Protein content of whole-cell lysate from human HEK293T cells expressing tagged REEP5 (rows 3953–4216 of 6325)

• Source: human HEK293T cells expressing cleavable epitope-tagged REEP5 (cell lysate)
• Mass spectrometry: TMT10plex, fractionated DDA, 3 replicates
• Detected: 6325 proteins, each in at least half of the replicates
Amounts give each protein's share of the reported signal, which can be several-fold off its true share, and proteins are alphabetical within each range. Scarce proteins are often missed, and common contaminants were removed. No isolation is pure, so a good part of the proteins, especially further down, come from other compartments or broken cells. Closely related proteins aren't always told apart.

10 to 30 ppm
{"Gene": "AAGAB", "Description": "Alpha- and gamma-adaptin-binding protein p34"}
{"Gene": "ABHD16A", "Description": "Phosphatidylserine lipase ABHD16A"}
{"Gene": "ABHD3", "Description": "Phospholipase ABHD3"}
{"Gene": "ABLIM1", "Description": "Actin-binding LIM protein 1"}
{"Gene": "ACOT13", "Description": "Acyl-coenzyme A thioesterase 13"}
{"Gene": "ACSS2", "Description": "Acetyl-coenzyme A synthetase, cytoplasmic"}
{"Gene": "ADAM15", "Description": "Disintegrin and metalloproteinase domain-containing protein 15"}
{"Gene": "ADPGK", "Description": "ADP-dependent glucokinase"}
{"Gene": "ALMS1", "Description": "Centrosome-associated protein ALMS1"}
{"Gene": "ANAPC10", "Description": "Anaphase-promoting complex subunit 10"}
{"Gene": "ANKMY2", "Description": "Ankyrin repeat and MYND domain-containing protein 2"}
{"Gene": "ANKRD27", "Description": "Ankyrin repeat domain-containing protein 27"}
{"Gene": "ARAP1", "Description": "Arf-GAP with Rho-GAP domain, ANK repeat and PH domain-containing protein 1"}
{"Gene": "ARHGAP11A", "Description": "Rho GTPase-activating protein 11A"}
{"Gene": "ARHGAP35", "Description": "Rho GTPase-activating protein 35"}
{"Gene": "ASH1L", "Description": "Histone-lysine N-methyltransferase ASH1L"}
{"Gene": "ASL", "Description": "Argininosuccinate lyase"}
{"Gene": "ATG2B", "Description": "Autophagy-related protein 2 homolog B"}
{"Gene": "B3GALT6", "Description": "Beta-1,3-galactosyltransferase 6"}
{"Gene": "B3GAT3", "Description": "Galactosylgalactosylxylosylprotein 3-beta-glucuronosyltransferase 3"}
{"Gene": "BABAM2", "Description": "BRISC and BRCA1-A complex member 2"}
{"Gene": "BCOR", "Description": "BCL-6 corepressor"}
{"Gene": "BEND3", "Description": "BEN domain-containing protein 3"}
{"Gene": "BIRC2", "Description": "Baculoviral IAP repeat-containing protein 2"}
{"Gene": "BRAT1", "Description": "Integrator complex assembly factor BRAT1"}
{"Gene": "BRCC3", "Description": "Lys-63-specific deubiquitinase BRCC36"}
{"Gene": "BRPF3", "Description": "Bromodomain and PHD finger-containing protein 3"}
{"Gene": "C2CD5", "Description": "C2 domain-containing protein 5"}
{"Gene": "CAMLG", "Description": "Guided entry of tail-anchored proteins factor CAMLG"}
{"Gene": "CAPNS1", "Description": "Calpain small subunit 1"}
{"Gene": "CAST", "Description": "Calpastatin"}
{"Gene": "CAVIN1", "Description": "Caveolae-associated protein 1"}
{"Gene": "CCDC137", "Description": "Coiled-coil domain-containing protein 137"}
{"Gene": "CCDC85C", "Description": "Coiled-coil domain-containing protein 85C"}
{"Gene": "CCDC91", "Description": "Coiled-coil domain-containing protein 91"}
{"Gene": "CCNA2", "Description": "Cyclin-A2"}
{"Gene": "CDKN2AIP", "Description": "CDKN2A-interacting protein"}
{"Gene": "CECR2", "Description": "Chromatin remodeling regulator CECR2"}
{"Gene": "CEP72", "Description": "Centrosomal protein of 72 kDa"}
{"Gene": "CEP83", "Description": "Centrosomal protein of 83 kDa"}
{"Gene": "CFAP97", "Description": "Cilia- and flagella-associated protein 97"}
{"Gene": "CHEK1", "Description": "Serine/threonine-protein kinase Chk1"}
{"Gene": "CIAO2B", "Description": "Cytosolic iron-sulfur assembly component 2B"}
{"Gene": "CLCN7", "Description": "H(+)/Cl(-) exchange transporter 7"}
{"Gene": "CLMN", "Description": "Calmin"}
{"Gene": "CLTB", "Description": "Clathrin light chain B"}
{"Gene": "CNTN1", "Description": "Contactin-1"}
{"Gene": "COMMD8", "Description": "COMM domain-containing protein 8"}
{"Gene": "COQ5", "Description": "2-methoxy-6-polyprenyl-1,4-benzoquinol methylase, mitochondrial"}
{"Gene": "CRTC2", "Description": "CREB-regulated transcription coactivator 2"}
{"Gene": "CTNNAL1", "Description": "Alpha-catulin"}
{"Gene": "CTU2", "Description": "Cytoplasmic tRNA 2-thiolation protein 2"}
{"Gene": "CWC25", "Description": "Pre-mRNA-splicing factor CWC25 homolog"}
{"Gene": "DCAF6", "Description": "DDB1- and CUL4-associated factor 6"}
{"Gene": "DDX51", "Description": "ATP-dependent RNA helicase DDX51"}
{"Gene": "DDX52", "Description": "Probable ATP-dependent RNA helicase DDX52"}
{"Gene": "DERL1", "Description": "Derlin-1"}
{"Gene": "DGCR8", "Description": "Microprocessor complex subunit DGCR8"}
{"Gene": "DHX33", "Description": "ATP-dependent RNA helicase DHX33"}
{"Gene": "DHX34", "Description": "Probable ATP-dependent RNA helicase DHX34"}
{"Gene": "DOCK4", "Description": "Dedicator of cytokinesis protein 4"}
{"Gene": "DRAP1", "Description": "Dr1-associated corepressor"}
{"Gene": "DVL1", "Description": "Segment polarity protein dishevelled homolog DVL-1"}
{"Gene": "EMC4", "Description": "ER membrane protein complex subunit 4"}
{"Gene": "ENOPH1", "Description": "Enolase-phosphatase E1"}
{"Gene": "ENPP4", "Description": "Bis(5'-adenosyl)-triphosphatase ENPP4"}
{"Gene": "ERCC5", "Description": "DNA excision repair protein ERCC-5"}
{"Gene": "ETNK1", "Description": "Ethanolamine kinase 1"}
{"Gene": "EXOSC6", "Description": "Exosome complex component MTR3"}
{"Gene": "F11R", "Description": "Junctional adhesion molecule A"}
{"Gene": "FAHD1", "Description": "Oxaloacetate tautomerase FAHD1, mitochondrial"}
{"Gene": "FAM136A", "Description": "Protein FAM136A"}
{"Gene": "FBXO28", "Description": "F-box only protein 28"}
{"Gene": "FBXO5", "Description": "F-box only protein 5"}
{"Gene": "FEM1B", "Description": "Protein fem-1 homolog B"}
{"Gene": "FHIP2A", "Description": "FHF complex subunit HOOK interacting protein 2A"}
{"Gene": "FMNL2", "Description": "Formin-like protein 2"}
{"Gene": "GALM", "Description": "Galactose mutarotase"}
{"Gene": "GCLC", "Description": "Glutamate--cysteine ligase catalytic subunit"}
{"Gene": "GET4", "Description": "Golgi to ER traffic protein 4 homolog"}
{"Gene": "GMPR2", "Description": "GMP reductase 2"}
{"Gene": "GOLPH3L", "Description": "Golgi phosphoprotein 3-like"}
{"Gene": "GPATCH1", "Description": "G patch domain-containing protein 1"}
{"Gene": "GPC4", "Description": "Glypican-4"}
{"Gene": "GPN1", "Description": "GPN-loop GTPase 1"}
{"Gene": "GRAMD1C", "Description": "Protein Aster-C"}
{"Gene": "GRAMD4", "Description": "GRAM domain-containing protein 4"}
{"Gene": "GTF2B", "Description": "Transcription initiation factor IIB"}
{"Gene": "GUK1", "Description": "Guanylate kinase"}
{"Gene": "HAGH", "Description": "Hydroxyacylglutathione hydrolase, mitochondrial"}
{"Gene": "HDDC3", "Description": "Guanosine-3',5'-bis(diphosphate) 3'-pyrophosphohydrolase MESH1"}
{"Gene": "HMGCL", "Description": "Hydroxymethylglutaryl-CoA lyase, mitochondrial"}
{"Gene": "HPS6", "Description": "BLOC-2 complex member HPS6"}
{"Gene": "HS2ST1", "Description": "Heparan sulfate 2-O-sulfotransferase 1"}
{"Gene": "HSF2", "Description": "Heat shock factor protein 2"}
{"Gene": "IFT70A", "Description": "Intraflagellar transport protein 70A"}
{"Gene": "IFT80", "Description": "Intraflagellar transport protein 80 homolog"}
{"Gene": "IGF1R", "Description": "Insulin-like growth factor 1 receptor"}
{"Gene": "IMP4", "Description": "U3 small nucleolar ribonucleoprotein protein IMP4"}
{"Gene": "INTS14", "Description": "Integrator complex subunit 14"}
{"Gene": "INTS6L", "Description": "Integrator complex subunit 6-like"}
{"Gene": "INTS8", "Description": "Integrator complex subunit 8"}
{"Gene": "KAT2A", "Description": "Histone acetyltransferase KAT2A"}
{"Gene": "KAT6A", "Description": "Histone acetyltransferase KAT6A"}
{"Gene": "KAT7", "Description": "Histone acetyltransferase KAT7"}
{"Gene": "KCTD1", "Description": "BTB/POZ domain-containing protein KCTD1"}
{"Gene": "KCTD10", "Description": "BTB/POZ domain-containing adapter for CUL3-mediated RhoA degradation protein 3"}
{"Gene": "KCTD5", "Description": "BTB/POZ domain-containing protein KCTD5"}
{"Gene": "KDM8", "Description": "Bifunctional peptidase and arginyl-hydroxylase JMJD5"}
{"Gene": "KIAA1671", "Description": "Uncharacterized protein KIAA1671"}
{"Gene": "KMT2D", "Description": "Histone-lysine N-methyltransferase 2D"}
{"Gene": "LAMA5", "Description": "Laminin subunit alpha-5"}
{"Gene": "LAMB2", "Description": "Laminin subunit beta-2"}
{"Gene": "LDAH", "Description": "Lipid droplet-associated hydrolase"}
{"Gene": "LIFR", "Description": "Leukemia inhibitory factor receptor"}
{"Gene": "LMAN2L", "Description": "VIP36-like protein"}
{"Gene": "LPCAT4", "Description": "Lysophospholipid acyltransferase LPCAT4"}
{"Gene": "LRIG3", "Description": "Leucine-rich repeats and immunoglobulin-like domains protein 3"}
{"Gene": "LRP12", "Description": "Low-density lipoprotein receptor-related protein 12"}
{"Gene": "LRSAM1", "Description": "E3 ubiquitin-protein ligase LRSAM1"}
{"Gene": "LSM1", "Description": "U6 snRNA-associated Sm-like protein LSm1"}
{"Gene": "LYSMD3", "Description": "LysM and putative peptidoglycan-binding domain-containing protein 3"}
{"Gene": "MAEA", "Description": "E3 ubiquitin-protein transferase MAEA"}
{"Gene": "MAN2A1", "Description": "Alpha-mannosidase 2"}
{"Gene": "MAP1S", "Description": "Microtubule-associated protein 1S"}
{"Gene": "MAP2K3", "Description": "Dual specificity mitogen-activated protein kinase kinase 3"}
{"Gene": "MAPKAPK2", "Description": "MAP kinase-activated protein kinase 2"}
{"Gene": "MARK1", "Description": "Serine/threonine-protein kinase MARK1"}
{"Gene": "MARK2", "Description": "Serine/threonine-protein kinase MARK2"}
{"Gene": "MARS2", "Description": "Methionine--tRNA ligase, mitochondrial"}
{"Gene": "MED8", "Description": "Mediator of RNA polymerase II transcription subunit 8"}
{"Gene": "MIOS", "Description": "GATOR2 complex protein MIOS"}
{"Gene": "MMS22L", "Description": "Protein MMS22-like"}
{"Gene": "MNAT1", "Description": "CDK-activating kinase assembly factor MAT1"}
{"Gene": "MRPS25", "Description": "Small ribosomal subunit protein mS25"}
{"Gene": "MSTO1", "Description": "Protein misato homolog 1"}
{"Gene": "MTCL1", "Description": "Microtubule cross-linking factor 1"}
{"Gene": "MTFMT", "Description": "Methionyl-tRNA formyltransferase, mitochondrial"}
{"Gene": "MTMR3", "Description": "Phosphatidylinositol-3,5-bisphosphate 3-phosphatase MTMR3"}
{"Gene": "MTMR6", "Description": "Phosphatidylinositol-3,5-bisphosphate 3-phosphatase MTMR6"}
{"Gene": "NAA30", "Description": "N-alpha-acetyltransferase 30"}
{"Gene": "NAPB", "Description": "Beta-soluble NSF attachment protein"}
{"Gene": "NBEA", "Description": "Neurobeachin"}
{"Gene": "NCK1", "Description": "SH2/SH3 adapter protein NCK1"}
{"Gene": "NCR3LG1", "Description": "Natural cytotoxicity triggering receptor 3 ligand 1"}
{"Gene": "NDFIP2", "Description": "NEDD4 family-interacting protein 2"}
{"Gene": "NDUFA9", "Description": "NADH dehydrogenase [ubiquinone] 1 alpha subcomplex subunit 9, mitochondrial"}
{"Gene": "NDUFS6", "Description": "NADH dehydrogenase [ubiquinone] iron-sulfur protein 6, mitochondrial"}
{"Gene": "NEK3", "Description": "Serine/threonine-protein kinase Nek3"}
{"Gene": "NEPRO", "Description": "Nucleolus and neural progenitor protein"}
{"Gene": "NFKBIE", "Description": "NF-kappa-B inhibitor epsilon"}
{"Gene": "NUDT11", "Description": "Diphosphoinositol polyphosphate phosphohydrolase 3-beta"}
{"Gene": "OCRL", "Description": "Inositol polyphosphate 5-phosphatase OCRL"}
{"Gene": "ORC1", "Description": "Origin recognition complex subunit 1"}
{"Gene": "ORC5", "Description": "Origin recognition complex subunit 5"}
{"Gene": "OSBPL3", "Description": "Oxysterol-binding protein-related protein 3"}
{"Gene": "OTUD3", "Description": "OTU domain-containing protein 3"}
{"Gene": "PACS1", "Description": "Phosphofurin acidic cluster sorting protein 1"}
{"Gene": "PARN", "Description": "Poly(A)-specific ribonuclease PARN"}
{"Gene": "PARP4", "Description": "Protein mono-ADP-ribosyltransferase PARP4"}
{"Gene": "PDCD2L", "Description": "Programmed cell death protein 2-like"}
{"Gene": "PDF", "Description": "Peptide deformylase, mitochondrial"}
{"Gene": "PEAK1", "Description": "Inactive tyrosine-protein kinase PEAK1"}
{"Gene": "PFDN4", "Description": "Prefoldin subunit 4"}
{"Gene": "PGP", "Description": "Glycerol-3-phosphate phosphatase"}
{"Gene": "PIK3C3", "Description": "Phosphatidylinositol 3-kinase catalytic subunit type 3"}
{"Gene": "PLCG2", "Description": "1-phosphatidylinositol 4,5-bisphosphate phosphodiesterase gamma-2"}
{"Gene": "PNO1", "Description": "RNA-binding protein PNO1"}
{"Gene": "PPT1", "Description": "Palmitoyl-protein thioesterase 1"}
{"Gene": "PRMT6", "Description": "Protein arginine N-methyltransferase 6"}
{"Gene": "PRPF18", "Description": "Pre-mRNA-splicing factor 18"}
{"Gene": "PSMF1", "Description": "Proteasome inhibitor PI31 subunit"}
{"Gene": "PSMG1", "Description": "Proteasome assembly chaperone 1"}
{"Gene": "PSPH", "Description": "Phosphoserine phosphatase"}
{"Gene": "RAB29", "Description": "Ras-related protein Rab-7L1"}
{"Gene": "RB1", "Description": "Retinoblastoma-associated protein"}
{"Gene": "RBM45", "Description": "RNA-binding protein 45"}
{"Gene": "RC3H2", "Description": "Roquin-2"}
{"Gene": "REEP2", "Description": "Receptor expression-enhancing protein 2"}
{"Gene": "REV1", "Description": "DNA repair protein REV1"}
{"Gene": "RMDN1", "Description": "Regulator of microtubule dynamics protein 1"}
{"Gene": "RNASEH2C", "Description": "Ribonuclease H2 subunit C"}
{"Gene": "RPA2", "Description": "Replication protein A 32 kDa subunit"}
{"Gene": "RPAP1", "Description": "RNA polymerase II-associated protein 1"}
{"Gene": "RSBN1", "Description": "Lysine-specific demethylase 9"}
{"Gene": "RXRB", "Description": "Retinoic acid receptor RXR-beta"}
{"Gene": "SAC3D1", "Description": "SAC3 domain-containing protein 1"}
{"Gene": "SATB2", "Description": "DNA-binding protein SATB2"}
{"Gene": "SAV1", "Description": "Protein salvador homolog 1"}
{"Gene": "SCPEP1", "Description": "Retinoid-inducible serine carboxypeptidase"}
{"Gene": "SDK2", "Description": "Protein sidekick-2"}
{"Gene": "SEC24B", "Description": "Protein transport protein Sec24B"}
{"Gene": "SELENOK", "Description": "Selenoprotein K"}
{"Gene": "SF3A2", "Description": "Splicing factor 3A subunit 2"}
{"Gene": "SGPP1", "Description": "Sphingosine-1-phosphate phosphatase 1"}
{"Gene": "SHMT1", "Description": "Serine hydroxymethyltransferase, cytosolic"}
{"Gene": "SIAE", "Description": "Sialate O-acetylesterase"}
{"Gene": "SKP2", "Description": "S-phase kinase-associated protein 2"}
{"Gene": "SLC30A7", "Description": "Zinc transporter 7"}
{"Gene": "SLF2", "Description": "SMC5-SMC6 complex localization factor protein 2"}
{"Gene": "SMG6", "Description": "Telomerase-binding protein EST1A"}
{"Gene": "SNAPC1", "Description": "snRNA-activating protein complex subunit 1"}
{"Gene": "SNAPC3", "Description": "snRNA-activating protein complex subunit 3"}
{"Gene": "SNRK", "Description": "SNF-related serine/threonine-protein kinase"}
{"Gene": "SNX29", "Description": "Sorting nexin-29"}
{"Gene": "SNX30", "Description": "Sorting nexin-30"}
{"Gene": "SOAT1", "Description": "Sterol O-acyltransferase 1"}
{"Gene": "SOS1", "Description": "Son of sevenless homolog 1"}
{"Gene": "SPTY2D1", "Description": "Protein SPT2 homolog"}
{"Gene": "SQSTM1", "Description": "Sequestosome-1"}
{"Gene": "STARD7", "Description": "StAR-related lipid transfer protein 7, mitochondrial"}
{"Gene": "STAT5B", "Description": "Signal transducer and activator of transcription 5B"}
{"Gene": "STIM2", "Description": "Stromal interaction molecule 2"}
{"Gene": "STK38L", "Description": "Serine/threonine-protein kinase 38-like"}
{"Gene": "STX12", "Description": "Syntaxin-12"}
{"Gene": "SULF2", "Description": "Extracellular sulfatase Sulf-2"}
{"Gene": "SUMF2", "Description": "Inactive C-alpha-formylglycine-generating enzyme 2"}
{"Gene": "SUN1", "Description": "SUN domain-containing protein 1"}
{"Gene": "SYNE1", "Description": "Nesprin-1"}
{"Gene": "SYVN1", "Description": "E3 ubiquitin-protein ligase synoviolin"}
{"Gene": "TADA1", "Description": "Transcriptional adapter 1"}
{"Gene": "TAP2", "Description": "Antigen peptide transporter 2"}
{"Gene": "TBC1D31", "Description": "TBC1 domain family member 31"}
{"Gene": "TBX3", "Description": "T-box transcription factor TBX3"}
{"Gene": "TDP1", "Description": "Tyrosyl-DNA phosphodiesterase 1"}
{"Gene": "TENT4A", "Description": "Terminal nucleotidyltransferase 4A"}
{"Gene": "TGFB1", "Description": "Transforming growth factor beta-1 proprotein"}
{"Gene": "TKFC", "Description": "Triokinase/FMN cyclase"}
{"Gene": "TMA16", "Description": "Translation machinery-associated protein 16"}
{"Gene": "TMCO1", "Description": "Calcium load-activated calcium channel"}
{"Gene": "TMEM131", "Description": "Transmembrane protein 131"}
{"Gene": "TMEM201", "Description": "Transmembrane protein 201"}
{"Gene": "TMEM65", "Description": "Transmembrane protein 65"}
{"Gene": "TMEM9", "Description": "Proton-transporting V-type ATPase complex assembly regulator TMEM9"}
{"Gene": "TMSB10", "Description": "Thymosin beta-10"}
{"Gene": "TNRC18", "Description": "Trinucleotide repeat-containing gene 18 protein"}
{"Gene": "TRAF7", "Description": "E3 ubiquitin-protein ligase TRAF7"}
{"Gene": "TRIM21", "Description": "E3 ubiquitin-protein ligase TRIM21"}
{"Gene": "TRIM41", "Description": "E3 ubiquitin-protein ligase TRIM41"}
{"Gene": "TRIP6", "Description": "Thyroid receptor-interacting protein 6"}
{"Gene": "TRMT10A", "Description": "tRNA methyltransferase 10 homolog A"}
{"Gene": "TSEN54", "Description": "tRNA-splicing endonuclease subunit Sen54"}
{"Gene": "TTYH3", "Description": "Protein tweety homolog 3"}
{"Gene": "TWNK", "Description": "Twinkle mtDNA helicase"}
{"Gene": "UBL4A", "Description": "Ubiquitin-like protein 4A"}
{"Gene": "USP13", "Description": "Ubiquitin carboxyl-terminal hydrolase 13"}
{"Gene": "USP20", "Description": "Ubiquitin carboxyl-terminal hydrolase 20"}
{"Gene": "USP22", "Description": "Ubiquitin carboxyl-terminal hydrolase 22"}
{"Gene": "VTI1A", "Description": "Vesicle transport through interaction with t-SNAREs homolog 1A"}
{"Gene": "WDR24", "Description": "GATOR2 complex protein WDR24"}
{"Gene": "WDR35", "Description": "WD repeat-containing protein 35"}
{"Gene": "WDR46", "Description": "WD repeat-containing protein 46"}
{"Gene": "WDR81", "Description": "WD repeat-containing protein 81"}
{"Gene": "WWP1", "Description": "NEDD4-like E3 ubiquitin-protein ligase WWP1"}
{"Gene": "YIPF6", "Description": "Protein YIPF6"}
{"Gene": "YY1", "Description": "Transcriptional repressor protein YY1"}
{"Gene": "ZC3HC1", "Description": "Zinc finger C3HC-type protein 1"}
{"Gene": "ZEB1", "Description": "Zinc finger E-box-binding homeobox 1"}
{"Gene": "ZFX", "Description": "Zinc finger X-chromosomal protein"}
{"Gene": "ZNF239", "Description": "Zinc finger protein 239"}
{"Gene": "ZNF254", "Description": "Zinc finger protein 254"}
{"Gene": "ZNF286A", "Description": "Zinc finger protein 286A"}
{"Gene": "ZNF445", "Description": "Zinc finger protein 445"}
{"Gene": "ZWILCH", "Description": "Protein zwilch homolog"}